## Homo sapiens IgG L chain (S6BGD6)

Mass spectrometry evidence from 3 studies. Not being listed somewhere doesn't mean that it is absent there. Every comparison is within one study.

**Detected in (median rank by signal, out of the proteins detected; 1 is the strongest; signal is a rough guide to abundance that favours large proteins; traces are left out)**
- vagina (microbial community with Homo sapiens)	#270 of 520 (1 study)
- colorectal tumor	#2000 of 3300 (1 study)

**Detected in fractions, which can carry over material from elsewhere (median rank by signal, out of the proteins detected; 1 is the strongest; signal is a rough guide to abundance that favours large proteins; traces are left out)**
- glomerulus, extracellular matrix-enriched fraction	#120 of 1100 (1 study)

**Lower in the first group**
- colorectal adenocarcinoma vs matched benign colonic mucosa [colorectal adenocarcinoma tissue of colorectal cancer patients vs colonic mucosa of colorectal cancer patients]: 2.1-fold (n=15)